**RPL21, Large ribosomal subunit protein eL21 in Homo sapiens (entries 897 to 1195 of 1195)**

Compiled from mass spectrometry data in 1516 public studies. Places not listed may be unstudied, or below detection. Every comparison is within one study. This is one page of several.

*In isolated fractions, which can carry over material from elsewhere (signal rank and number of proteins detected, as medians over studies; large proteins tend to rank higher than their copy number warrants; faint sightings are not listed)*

* coronary artery endothelial cells, nucleus — no. 120 of 1200 (1 study)
* U2OS cells, nucleus — no. 140 of 1600 (1 study)
* RPE-1 cells, cell-derived extracellular matrix — no. 120 of 1200 (1 study)
* HCT116 cells, membranes — no. 210 of 3800 (1 study)
* kidney organoids, cellular fraction — no. 220 of 4100 (1 study)
* MDA-MB-231 cells, nucleus — no. 240 of 4600 (1 study)
* IMR-5 cells, plasma membrane — no. 240 of 4500 (1 study)
* SUP-B15 cells, cell surface — no. 170 of 2300 (1 study)
* engineered vascular tissue, ECM-enriched extract (guanidine) — no. 320 of 7800 (1 study)
* HEK293 cells, Sarkosyl-soluble fraction — no. 210 of 3300 (1 study)
* Huh7 cells, cytoplasm — no. 280 of 5700 (1 study)
* kidney organoids, extracellular matrix — no. 220 of 3500 (1 study)
* umbilical vein endothelial cells, mitochondria (Homo sapiens with Acinetobacter baumannii) — no. 190 of 2600 (1 study)
* MDA-MB-231 cells, cytosol — no. 240 of 4200 (1 study)
* SK-N-BE(2)-C cells, plasma membrane — no. 260 of 4900 (1 study)
* fibroblasts, ribosomes — no. 75 of 380 (1 study)
* SEM cells, cell surface — no. 190 of 2400 (1 study)
* HEK293 cells, nucleoplasm — no. 230 of 3700 (2 studies, 130 to 340)
* T128 cells, cell surface — no. 210 of 2800 (1 study)
* C-33 A cells, cytoplasm — no. 200 of 2300 (1 study)
* BEAS-2B cells, nucleus — no. 250 of 3600 (1 study)
* MM.1S cells, cell surface — no. 230 of 2900 (1 study)
* NLF cells, plasma membrane — no. 280 of 4300 (1 study)
* K562 cells, extracellular vesicles — no. 160 of 1200 (1 study)
* liver, microsomes — no. 290 of 3800 (1 study)
* lung adenocarcinoma cell lines, membranes — no. 220 of 2200 (1 study)
* glioblastoma cells, mitochondria-associated membranes — no. 420 of 7500 (1 study)
* NCI-H358 tumoroids, extracellular matrix extract — no. 240 of 2500 (1 study)
* HL-60 cells, nucleus — no. 210 of 1900 (1 study)
* Kelly cells, plasma membrane — no. 280 of 3400 (1 study)
* HEK293T cells, extracellular vesicles — no. 240 of 2300 (4 studies, 130 to 750)
* SW1353 cells, ribosomes — no. 94 of 360 (1 study)
* HCT116 cells, cytoplasm — no. 280 of 3200 (1 study)
* SH-SY5Y cells, cell surface — no. 240 of 2300 (1 study)
* K562 cells, lysosomes — no. 310 of 3700 (1 study)
* A549 cells, early endosomes (Homo sapiens with Influenza A virus) — no. 440 of 7400 (1 study)
* U2OS cells, mitochondria-enriched membranes — no. 320 of 3900 (1 study)
* lung, insoluble fraction — no. 190 of 1400 (1 study)
* NB-EBC1 cells, plasma membrane — no. 370 of 5000 (1 study)
* monocyte-derived macrophages, culture medium — no. 160 of 930 (1 study)
* umbilical vein endothelial cells, mitochondria — no. 280 of 2900 (1 study)
* Caco-2 cells, culture medium — no. 230 of 2000 (1 study)
* PANC-1 cells, cell surface — no. 200 of 1400 (1 study)
* MOLM-14 cells, extracellular vesicles — no. 280 of 2800 (1 study)
* SH-SY5Y cells, extracellular neuromelanin-like granules — no. 230 of 1900 (1 study)
* ARPE-19 cells, early endosomes — no. 280 of 2600 (1 study)
* HIPEC cells, extracellular vesicles (Homo sapiens with Human betaherpesvirus 5) — no. 260 of 2300 (1 study)
* MOLM-13 cells, mitochondria — no. 250 of 2100 (1 study)
* THP-1 macrophages, lipid droplets — no. 220 of 1600 (1 study)
* NBL-S cells, plasma membrane — no. 390 of 4800 (1 study)
* MCF7 cells, extracellular vesicles — no. 240 of 1800 (2 studies, 190 to 280)
* PNT2 cells, membranes — no. 310 of 3000 (1 study)
* fibroblasts, nucleus — no. 460 of 6600 (1 study)
* HEK293F cells, nucleus — no. 410 of 5100 (1 study)
* RPE1 cells, DNA-protein cross-links — no. 280 of 2200 (1 study)
* fibroblasts, nucleus (Homo sapiens with Murine respirovirus) — no. 490 of 6600 (1 study)
* iPSC-derived astrocytes, extracellular vesicles (Homo sapiens with JC polyomavirus) — no. 370 of 3600 (1 study)
* KE-37 cells, centrosomes — no. 340 of 3000 (1 study)
* fibroblasts, mitochondria-enriched membranes — no. 340 of 3100 (1 study)
* HaCaT cells, culture medium — no. 230 of 1300 (1 study)
* HCT116 cells, nucleus — no. 350 of 3100 (2 studies, 290 to 410)
* cingulate gyrus, sarkosyl-insoluble fraction — no. 210 of 1100 (1 study)
* neuroblastoma xenograft, plasma membrane — no. 420 of 4300 (1 study)
* colorectal cancer cell lines, culture medium — no. 410 of 4100 (1 study)
* apoptotic bodies, extracellular vesicles — no. 300 of 2200 (1 study)
* foreskin fibroblasts, cytoplasm — no. 520 of 5900 (1 study)
* HEK293T cells, FUS droplets — no. 330 of 2400 (1 study)
* Huh7 cells, nucleus — no. 440 of 4200 (1 study)
* OE21 cells, culture medium — no. 240 of 1200 (1 study)
* HCT116 cells, nucleoli — no. 210 of 970 (1 study)
* endometrial tumor, extracellular vesicles — no. 210 of 900 (1 study)
* pancreatic cancer cell lines, culture medium — no. 450 of 4100 (1 study)
* breast fibroblasts, extracellular vesicles — no. 240 of 1100 (1 study)
* trophectoderm stem cells, nanovesicles — no. 320 of 2100 (1 study)
* SK-BR-3 cells, membranes — no. 350 of 2500 (1 study)
* ARPE-19 cells, late endosomes — no. 350 of 2400 (1 study)
* cerebral cortex, microvessels — no. 560 of 6100 (1 study)
* HIPEC cells, extracellular vesicles — no. 350 of 2200 (1 study)
* KG-1a cells, SMA-resistant membranes — no. 380 of 2700 (1 study)
* HD-MB03 cells, nucleus — no. 340 of 2200 (1 study)
* KM12L4a cells, culture medium — no. 390 of 2700 (1 study)
* MT-2 cells, culture medium (Homo sapiens with human T-lymphotropic virus 1) — no. 210 of 830 (1 study)
* MDA-MB-231 cells, extracellular vesicles — no. 330 of 1900 (3 studies, 120 to 420)
* HEK293 cells, cytosol — no. 450 of 3500 (1 study)
* vascular smooth muscle cells, extracellular vesicles — no. 480 of 3900 (1 study)
* MIA PaCa-2 cells, membranes — no. 370 of 2300 (1 study)
* SU-DHL-5 cells, chromatin — no. 460 of 3400 (1 study)
* K562 cells, lysosomal insoluble fraction — no. 470 of 3600 (1 study)
* MIA PaCa-2 cells, cell surface — no. 290 of 1300 (1 study)
* OMM2.5 cells, extracellular vesicles — no. 320 of 1600 (1 study)
* lung cancer cell lines, culture medium — no. 520 of 4100 (1 study)
* KU812 cells, RNA-binding proteome — no. 300 of 1400 (1 study)
* U2OS cells, SDS-insoluble fraction — no. 260 of 1000 (1 study)
* HEK293T cells, mitochondria — no. 430 of 2800 (3 studies, 400 to 590)
* pancreatic stellate cells, culture medium — no. 390 of 2100 (1 study)
* cancer-associated fibroblasts, culture medium — no. 550 of 4100 (1 study)
* HCT116 cells, mitochondria — no. 450 of 2700 (1 study)
* lung fibroblasts, extracellular matrix — no. 260 of 850 (1 study)
* metastatic melanoma tissue, extracellular vesicles — no. 690 of 6000 (1 study)
* Caco-2 cells, membranes — no. 460 of 2600 (1 study)
* A549 cells, late endosomes (Homo sapiens with Influenza A virus) — no. 770 of 7200 (1 study)
* HEK293 cells, exported nanoparticle-condensate complexes — no. 460 of 2500 (1 study)
* virions (Human betaherpesvirus 5 with Homo sapiens) — no. 440 of 2300 (2 studies, 260 to 620)
* substantia nigra, neuromelanin granules — no. 390 of 1800 (1 study)
* iPSC-derived motor neurons, synaptosomes — no. 550 of 3300 (1 study)
* dermal fibroblasts, extracellular matrix — no. 360 of 1400 (1 study)
* pancreatic cancer stem cells, culture medium — no. 360 of 1400 (1 study)
* induced pluripotent stem cells, mitochondria-enriched membranes — no. 560 of 3300 (1 study)
* HT-29 cells, extracellular vesicles — no. 480 of 2300 (1 study)
* retina, extracellular vesicles — no. 350 of 1300 (1 study)
* liver, low-speed pellet — no. 600 of 3600 (1 study)
* pancreatic cancer cells, culture medium — no. 360 of 1300 (1 study)
* bronchial epithelial cells, mucus — no. 630 of 4000 (1 study)
* C91/PL cells, virions (Homo sapiens with Human T-lymphotropic virus 1) — no. 460 of 2100 (1 study)
* NCI-H358 cells in decellularized lung scaffold, extracellular matrix extract (Homo sapiens with Rattus norvegicus) — no. 560 of 3000 (1 study)
* liver, RIPA-soluble fraction — no. 490 of 2200 (1 study)
* pancreatic stellate cells, cell surface — no. 440 of 1800 (1 study)
* AGS cells, extracellular vesicles — no. 400 of 1400 (1 study)
* LAPC-4 cells, extracellular vesicles — no. 800 of 5600 (1 study)
* PANC-1 cells, extracellular vesicles — no. 540 of 2500 (1 study)
* HF-TERT fibroblasts, cell surface (Homo sapiens with human cytomegalovirus) — no. 450 of 1700 (1 study)
* engineered vascular tissue, soluble extract — no. 990 of 8100 (1 study)
* K562 cells, mitochondria — no. 620 of 3100 (1 study)
* BJ fibroblasts, protein aggregates — no. 430 of 1500 (1 study)
* U937 cells, culture medium — no. 520 of 2100 (1 study)
* HEK293 cells, mitochondria — no. 660 of 3400 (5 studies, 180 to 1300)
* iPSC-derived astrocytes, extracellular vesicles — no. 690 of 3600 (1 study)
* trophectoderm stem cells, extracellular vesicles — no. 550 of 2300 (1 study)
* MEG-01 cells, secretome — no. 570 of 2300 (1 study)
* HAP1 cells, mitochondria — no. 620 of 2700 (1 study)
* KBM-7 cells, chromatin — no. 690 of 3200 (1 study)
* nasal epithelial cells, mucus — no. 760 of 4000 (1 study)
* Jurkat cells, extracellular vesicles — no. 670 of 3100 (2 studies, 270 to 1100)
* fibroblasts, cytosol — no. 970 of 6100 (1 study)
* fibroblasts, mitochondria — no. 600 of 2300 (1 study)
* ascites, extracellular vesicles — no. 680 of 2900 (1 study)
* U2OS cells, chromatin — no. 820 of 4100 (2 studies, 370 to 1300)
* HAP1 cells, nucleus — no. 630 of 2400 (1 study)
* HEK293 cells, chromatin — no. 870 of 4500 (1 study)
* fibroblasts, cytosol (Homo sapiens with Murine respirovirus) — no. 1000 of 5900 (1 study)
* SiHa cells, cytoplasm — no. 610 of 2200 (1 study)
* spinal cord, synaptoneurosomes — no. 980 of 5500 (1 study)
* MDA-MB-231 cells, sheddome supernatant — no. 610 of 2100 (1 study)
* pancreatic cancer cell lines, cell surface — no. 810 of 3600 (1 study)
* foreskin fibroblasts, nucleus — no. 910 of 4500 (1 study)
* SW480 cells, culture medium — no. 1000 of 5100 (1 study)
* brain microvascular endothelial cells, extracellular vesicles — no. 800 of 2900 (1 study)
* iPSC-derived cortical neurons, insoluble fraction — no. 870 of 3200 (1 study)
* angular gyrus, Sarkosyl-soluble fraction — no. 1000 of 4000 (1 study)
* cerebral cortex, synaptoneurosomes — no. 1200 of 5400 (1 study)
* K562 cells, NP-40-soluble fraction — no. 1400 of 5400 (1 study)
* MDA-MB-231 cells, membranes — no. 1200 of 4300 (1 study)
* HEK293 cells, soluble fraction — no. 1300 of 4300 (1 study)
* angular gyrus, sarkosyl-insoluble fraction — no. 1900 of 7500 (1 study)

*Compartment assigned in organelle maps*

* ribosome — Flp-In 293 cells, U2OS cells, SGBS adipocytes, THP-1 cells, iNeurons, CFBE41o- cells

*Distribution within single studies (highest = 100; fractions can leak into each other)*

* hepatocytes 100, liver sinusoidal endothelial cells 73, hepatic stellate cells 65, Kupffer cells 8
* SIG-M5 cells 100, SD-1 cells 97, KG-1 cells 96, Kasumi-1 cells 94, down to MM6 cells 48
* SU.86.86 cells 100, KYSE-270 cells 68, TT cells 67, COR-L24 cells 46
* fractions of trophectoderm stem cells: whole 100, nanovesicles 66, extracellular vesicles 47
* pelvis 100, skull 27, vertebra 27
* adipocytes 100, stromal vascular fraction 65, white adipose tissue 38
* MIA PaCa-2 cells 100, PANC-1 cells 71, SW1990 cells 56, AsPC-1 cells 55, down to HPAC cells 32
* SH-SY5Y cells 100, NLF cells 66, NBL-S cells 45
* pancreatic stellate cells 100, PANC-1 and stellate cell co-culture 8, PANC-1 cells 7
* pancreatic stellate cells 100, PANC-1 cells 48, PANC-1 and stellate cell co-culture 45
* bone marrow reticulocytes 100
* fractions of neural stem cells: cytosol 100, whole 83, nucleus 44
* distal colon 100, proximal colon 82, terminal ileum 47
* fractions of HEK293T cells: microsomes 100, REEP5-positive ER membrane vesicles 23, whole 15
* fractions of HEK293T cells: microsomes 100, SEC61b-positive ER membrane vesicles 30, whole 13
* fractions of MDA-MB-231 cells: small extracellular vesicles 100, large extracellular vesicles 47, blebbisomes 46, motile vesicles 28

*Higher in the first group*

* EBV infection (2 days) vs uninfected, in primary B cells isolated from human peripheral blood and cultured: 1.5× (n=3)
* EBV infection (4 days) vs uninfected, in primary B cells isolated from human peripheral blood and cultured: 1.5× (n=3)
* EBV infection (7 days) vs uninfected, in primary B cells isolated from human peripheral blood and cultured: 1.4× (n=3)
* EBV infection (14 days) vs uninfected, in primary B cells isolated from human peripheral blood and cultured: 1.3× (n=3)
* chronic granulomatous disease vs healthy, in purified blood neutrophil granulocytes from humans: 1.8× (n=5)
* triple-negative breast tumor vs matched adjacent non-tumor tissue, in surgically resected breast tissue from patients with triple-negative breast cancer: 2.4× (n=9)
* 48 h after BCR stimulation vs before stimulation, in primary chronic lymphocytic leukemia B cells from peripheral blood of patients, cultured ex vivo: 3.4× (n=6)
* 96 h after BCR stimulation vs before stimulation, in primary chronic lymphocytic leukemia B cells from peripheral blood of patients, cultured ex vivo: 12× (n=6)
* HNF4A DNA-binding domain deletion vs wild type, at day 16, in immature hepatocytes (day 16 of differentiation) derived from human embryonic stem cells: 2.5× (n=4)
* 50 µM mitragynine (24 h) vs DMSO vehicle, in human HT-29 colorectal adenocarcinoma cells: 1.9× (n=5)
* MERS-CoV infection (24 h) vs mock, in human Huh7 hepatoma cells: 1.3× (n=3)
* JC polyomavirus infection (day 21) vs mock infection, in small extracellular vesicles from the supernatant of human iPSC-derived astrocytes: 2.1× (n=4)
* TNFα and IL-1β stimulation (14 days) vs unstimulated, in small extracellular vesicles from the supernatant of human iPSC-derived astrocytes: 2.2× (n=5)
* day 21 of differentiation vs day 0 iPSCs, in human Ff-I01 iPSCs differentiated into hepatocyte-like cells in 2D culture: 1.7× (n=3)
* hepatocellular carcinoma vs intrahepatic cholangiocarcinoma on normal liver, in fresh-frozen tumour tissue from patients with liver or bile duct cancers: 2.4× (n=6)
* severe alcohol-related hepatitis vs healthy liver, in RIPA-insoluble protein fraction of human liver tissue: 2.9× (n=11)
* CL1-5 cell line vs CL1-0 cell line, in membrane proteins from human lung adenocarcinoma cell lines: 1.6× (n=3)
* formalin-fixed paraffin-embedded vs fresh frozen preservation, in WHO grade I meningioma tumour tissue from patients: 2.3× (n=8)
* 48 h after enzymatic dissociation vs undissociated monolayer, in human induced pluripotent stem cell-derived retinal pigment epithelium monolayers: 1.5× (n=3)
* type B3 thymoma vs type A thymoma, in human thymus tissue: 7.4× (n=5)
* olaparib vs DMSO, both ARH3 knockout with 90 min H2O2, in chromatin fraction of human U2OS ARH3 knockout cells: 1.6× (n=4)

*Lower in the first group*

* NS1 G184R vs NS1 G184 virus (dsRNA-binding mutant, F103/M106 background), in human A549 cells: 1.5× (n=6)
* day 13 vs day 7 of culture, cells from healthy lungs, in primary human alveolar type 2 epithelial cells cultured in decellularized human lung slices (newly synthesized proteins): 2× (n=5)
* term vs second trimester gestation, in extracellular vesicles isolated from human amniotic fluid: 3.2× (n=6)
* Crohn's disease affected area vs control, in ascending colon biopsies from pediatric patients: 2.2× (n=32)
* osteogenic induction for 14 days vs growth medium (day 0), mock control cells, in human ASC/TERT1 adipose-derived mesenchymal stem cells carrying an empty vector: 1.6× (n=3)
* prototypic OROV BeAn infection vs mock, in brain organoids derived from human induced pluripotent stem cells: 3.5× (n=3)
* novel reassortant OROV infection vs mock, in brain organoids derived from human induced pluripotent stem cells: 2.6× (n=3)
* TWS119 (7 µmol/L) vs DMSO, in chronically stimulated human primary CD8+ T cells expanded in culture: 4.7× (n=3)
* day 43 vs day 0 of differentiation, in human cerebral organoids derived from stem cells: 1.7× (n=4)
* day 70 vs day 0 of differentiation, in human cerebral organoids derived from stem cells: 2.1× (n=4)
* day 120 vs day 0 of differentiation, in human cerebral organoids derived from stem cells: 2.1× (n=4)
* cortical organoids (IDMA medium) vs undifferentiated iPSCs, in 10-week cortical organoids differentiated from human induced pluripotent stem cells vs human induced pluripotent stem cells (UCLiOO017-A-1 line): 2× (n=3)
* cortical organoids (BrainPhys medium) vs undifferentiated iPSCs, in 10-week cortical organoids differentiated from human induced pluripotent stem cells vs human induced pluripotent stem cells (UCLiOO017-A-1 line): 1.6× (n=3)
* FBL knockdown vs scrambled control, 96 h, in cultured human cells: 1.7× (n=3)
* 14 days of differentiation (PBS) vs undifferentiated, in human neural stem cells differentiated in culture for 14 days vs human neural stem cells in culture: 1.8× (n=3)
* 120 days of differentiation vs undifferentiated stem cells, in human neocortex-derived neuroepithelial stem cell cultures: 2× (n=2)
* neoplastic parenchyma vs histologically healthy acinar parenchyma, in microdissected parenchymal regions of pancreas from pancreatic ductal adenocarcinoma patients: 2.4× (n=9)
* USP18 knockout vs wild type, both treated with IFN, in human HAP1 cells: 1.5× (n=3)
* heat shock vs control, in crude chromatin fraction of human HEK293 cells: 1.9× (n=3)
* day 12 of hepatogenic differentiation vs day 0 undifferentiated, in human induced pluripotent stem cells undergoing hepatogenic differentiation: 2.1× (n=4)
* day 12 of HC3X differentiation vs day 0 undifferentiated, in human induced pluripotent stem cells undergoing hepatogenic differentiation: 2.3× (n=4)
* day 20 of HC3X differentiation vs day 0 undifferentiated, in human induced pluripotent stem cells undergoing hepatogenic differentiation: 2.3× (n=4)
* Torin2 (24 h) vs DMSO, in human HMC3 microglial cells: 1.6× (n=3)
* LYN knockout vs wild type, in secreted proteins in serum-free conditioned medium of human HS-5 bone marrow stromal cells: quantified only in LYN WT (n=3)
* ionizing radiation-induced senescence vs proliferating cells, in human hTERT RPE-1 retinal pigment epithelial cells: 1.6× (n=4)
* day 7 vs day 0 of differentiation, in human imBMEP-A immortalized bone marrow erythroid progenitor cells: 1.8× (n=8)
* induced hepatocytes vs iPSCs, both control, in induced hepatocytes differentiated from human iPSCs in culture vs human induced pluripotent stem cells: 1.6× (n=5)
* differentiation time point 10 vs time point 1, in human iPSC-derived NGN2-induced glutamatergic neurons: 2× (n=2)
* day 1 vs day 0 of neuronal differentiation, in H9 human embryonic stem cells differentiating into induced neurons by NGN2 induction: 1.5× (n=2)
* day 2 vs day 0 of neuronal differentiation, in H9 human embryonic stem cells differentiating into induced neurons by NGN2 induction: 2× (n=2)
* day 4 vs day 0 of neuronal differentiation, in H9 human embryonic stem cells differentiating into induced neurons by NGN2 induction: 2.5× (n=2)
* day 6 vs day 0 of neuronal differentiation, in H9 human embryonic stem cells differentiating into induced neurons by NGN2 induction: 2.9× (n=2); this study has 3 more such comparisons
* 9 days of differentiation vs undifferentiated iPSCs, in human iPSC-derived NGN2-induced glial-free excitatory neurons (igNeurons) differentiated from iPSCs: 3.8× (n=3)
* day 40 neurons vs undifferentiated iPSCs, in human iPSC-derived NGN2-induced glial-free excitatory neurons (igNeurons) differentiated from iPSCs: 6.6× (n=3)
* day 7 of neuronal induction vs undifferentiated iPSCs, in human iPSC-derived cells carrying doxycycline-inducible NGN2, cultured feeder-free: 1.7× (n=3)
* day 60 vs day 5 of maturation, cTnC D65A mutant, in human iPSC-derived cardiomyocytes: 2.8× (n=3)
* day 17 of differentiation vs day 0, in human induced pluripotent stem cells differentiated into keratinocytes in culture: 1.7× (n=5)
* day 28 of neuronal differentiation vs undifferentiated iPSCs, in human KOLF2.1J iPSCs differentiated into neurons in culture: 1.9× (n=5)
* day 15 of differentiation vs day 0, wild type, in human LUHMES cells differentiated towards neurons in culture: 2.7× (n=3)
* palbociclib (7 days) vs DMSO, in serum-containing medium, in human MDA-MB-231 breast cancer cells: 1.7× (n=2)
* palbociclib (7 days) vs DMSO, in serum-free culture medium of human MDA-MB-231 breast cancer cells: 1.4× (n=3)
* MDA-MB-231 triple-negative breast cancer cells vs non-tumorigenic MCF-10A cells, in human MDA-MB-231 breast cancer cells vs human MCF-10A breast epithelial cells: 1.6× (n=9)
* 100 nM crenolanib vs DMSO control, in extracellular vesicles secreted by human MOLM-14 acute myeloid leukemia cells: 2.8× (n=3)
* 10 nM crenolanib plus 50 nM HPI-1 vs DMSO control, in extracellular vesicles secreted by human MOLM-14 acute myeloid leukemia cells: 2.8× (n=3)
* differentiation time point 10 vs time point 1, in human iPSC-derived patterned motor neurons: 2× (n=2)
* day 21 neural stem cells vs day 0 iPSCs, in 3D neural stem cell spheroids derived from human SBAD2 iPSCs by neural induction vs human SBAD2 induced pluripotent stem cells: 2.2× (n=5)
* acinar cell carcinoma vs normal, in formalin-fixed paraffin-embedded pancreas tissue from people: 2× (n=9)
* pancreatoblastoma vs normal, in formalin-fixed paraffin-embedded pancreas tissue from people: 1.9× (n=9)
* pancreatic ductal adenocarcinoma vs normal, in formalin-fixed paraffin-embedded pancreas tissue from people: 3.3× (n=9)
* 5 uM brequinar (24 h) vs DMSO, in human PaTu-8902 pancreatic cancer cells: 1.4× (n=3)
* 500 nM brequinar (7 days) vs DMSO, in human PaTu-8902 pancreatic cancer cells: 1.5× (n=3)
* 5 uM brequinar (7 days) vs DMSO, in human PaTu-8902 pancreatic cancer cells: 2.1× (n=3)
* 5 uM brequinar (24 h) vs DMSO, in human PaTu-8988T pancreatic cancer cells: 1.4× (n=3)
* day 8 vs day 0 of neuronal induction, 2D culture, in human ReNcell neural stem cells differentiated into neurons: 1.5× (n=2)
* day 18 vs day 0 of neuronal induction, 2D culture, in human ReNcell neural stem cells differentiated into neurons: 1.5× (n=2)
* differentiated vs undifferentiated, wild type, in human SH-SY5Y neuroblastoma cells: 1.6× (n=3)
* retinoic acid in 10% FBS for 6 days vs undifferentiated, in human SH-SY5Y neuroblastoma cells: 1.7× (n=3)
* retinoic acid then retinoic acid plus TPA in 10% FBS for 6 days vs undifferentiated, in human SH-SY5Y neuroblastoma cells: 1.9× (n=3)
* retinoic acid in 3% FBS for 6 days vs undifferentiated, in human SH-SY5Y neuroblastoma cells: 1.9× (n=3)
* retinoic acid then retinoic acid plus TPA in 3% FBS for 6 days vs undifferentiated, in human SH-SY5Y neuroblastoma cells: 1.7× (n=3)
* 500 nM decitabine vs untreated, in human SKOV3-IP1 ovarian cancer cells: 2.1× (n=3)
* periprosthetic joint infection vs non-infectious arthroplasty failure, in sonicate fluid from arthroplasty components removed at revision surgery from people: 1.7× (n=24)
* postoperative leakage vs no leakage, day 3 after surgery, in postoperative abdominal drain fluid from patients after pancreatic surgery: 2.3× (n=14)
* hypoxia vs normoxia, both at pH 7.4, in human SW1222 colorectal cancer cells: 1.9× (n=3)
* oxaliplatin vs untreated, both with scramble siRNA, in human SW620 colorectal cancer cells: 3.1× (n=3)
* oxaliplatin vs untreated, both with OGT knockdown, in human SW620 colorectal cancer cells: 3.1× (n=3)
* PMA-differentiated M0 macrophages vs undifferentiated THP-1 monocytes, in PMA-differentiated human THP-1 macrophages vs human THP-1 cells: 1.6× (n=3)
* DON vs untreated, in human U1 promonocytic cells latently infected with HIV-1: 1.5× (n=3)
* DON plus prostratin vs untreated, in human U1 promonocytic cells latently infected with HIV-1: 1.5× (n=3)
* U266 EVs vs MM.1s EVs, in extracellular vesicles from human U266 multiple myeloma cells vs extracellular vesicles from human MM.1s multiple myeloma cells: 1.8× (n=3)
* TNF plus Smac mimetic plus IDN-6556 (3 h) vs untreated, in culture supernatant of human U937 cells: 1.8× (n=4)
* prostratin vs untreated, in human U937 promonocytic cells: 1.3× (n=3)
* DON plus prostratin vs untreated, in human U937 promonocytic cells: 1.3× (n=3)
* stage T1 grade 2-3 vs stage Ta grade 1 tumours, in urothelial bladder cancer tissue from patients: 4.5× (n=6)
* stage T2-T3 grade 3 vs stage Ta grade 1 tumours, in urothelial bladder cancer tissue from patients: 9.1× (n=6)
* aging vs control, in human WI-38 fibroblast cells: 1.7×

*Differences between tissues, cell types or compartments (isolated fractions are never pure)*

* late vs early endosomes, infected without amphotericin B, in Homo sapiens A549 cells: 1.8× lower (n=3)
* nucleus vs cytosol, resting cells, in Homo sapiens CD4+ T cells: 2.4× lower (n=3)
* membrane/organelle fraction vs cytosol, resting cells, in Homo sapiens CD4+ T cells: 2× lower (n=3)
* nucleus vs cytoplasm in mock-infected cells, in Homo sapiens cultured cells: 2.1× higher (n=4)
* exomeres vs extracellular vesicle pellet, 3D culture, in conditioned medium of human DiFi colorectal cancer cells: quantified only in EV pellet 3D (n=3)
* supermeres vs extracellular vesicle pellet, 3D culture, in conditioned medium of human DiFi colorectal cancer cells: quantified only in EV pellet 3D (n=3)
* fibroblasts vs iPSCs, in Homo sapiens: 1.6× lower (n=3)
* nuclear fraction vs cytoplasmic fraction, in Homo sapiens HEK293F cells: 1.7× lower (n=4)
* microsomes vs cell lysate, in human HEK293T cells expressing cleavable epitope-tagged REEP5: 6.4× higher (n=3)
* microsomes vs cell lysate, in human HEK293T cells expressing cleavable epitope-tagged SEC61b: 7.6× higher (n=3)
* Huh-7 Lunet hepatoma cells vs HEK293 cells, in Homo sapiens: 1.6× lower (n=4)
* low-density vs normal-density neutrophils, both from G-CSF-treated donors, in Homo sapiens: 3× higher (n=6)
* low-density vs normal-density neutrophils, both after surgery, in Homo sapiens: 3.2× higher (n=4)
* MoVes vs small EVs, in extracellular vesicles from human MDA-MB-231 breast cancer cells: 3.4× lower (n=3)
* monocytes vs CD8+ T cells, in Homo sapiens: 1.7× lower (n=4)
* nucleus vs whole cell input, in human neural stem cells: 1.8× lower (n=4)
* nucleus vs cytosol, in human neural stem cells: 2.2× lower (n=4)
* islets vs exocrine tissue, non-pregnant, in Homo sapiens: 2.3× lower (n=6)
* stroma vs tumor epithelium, in Homo sapiens: 2.4× lower (n=15)
* PC3 vs 22RV1 cells, both vehicle controls in full medium, in Homo sapiens: 1.5× higher (n=2)
* skull vs pelvis, in Homo sapiens: 3.8× lower (n=15)
* small extracellular vesicles vs cell lysate, in human SW480 colorectal cancer cells: 3.9× lower (n=3)
* large extracellular vesicles vs cell lysate, in human SW480 colorectal cancer cells: 4.3× lower (n=3)
* large extracellular vesicles vs cell lysate, in human SW620 colorectal cancer cells: 6.4× lower (n=3)
* extracellular vesicles vs whole cell lysate, in Homo sapiens trophectoderm stem cells: 1.9× lower (n=6)
* whole adipose tissue vs stromal vascular fraction, in Homo sapiens: 1.6× lower (n=7)

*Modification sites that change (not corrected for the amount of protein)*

* S104 phosphorylation (P46778): activation for 15 min vs unstimulated, in human Jurkat T cells: 1.9× lower (n=3)
* T124 phosphorylation (P46778): vvDD-IL2 vaccinia virus infection vs mock, in human PANC-1 pancreatic carcinoma cells: 1.5× lower (n=4)
* T47 phosphorylation (P46778): MitoQ vs untreated, in human BE(2)-C MYCN-amplified neuroblastoma cells: quantified only in MitoQ (n=3)
* Y65 phosphorylation (P46778): regorafenib, selumetinib, vemurafenib and GDC-0994 combination vs vehicle, in human SW620 colorectal carcinoma cells: 1.5× lower (n=2)
* Y65 tyrosine phosphorylation (P46778): 3-IB-PP1 (120 min) vs DMSO, in human TMD8 B-cell lymphoma cells expressing analog-sensitive CSK-T266G: 2× higher (n=2)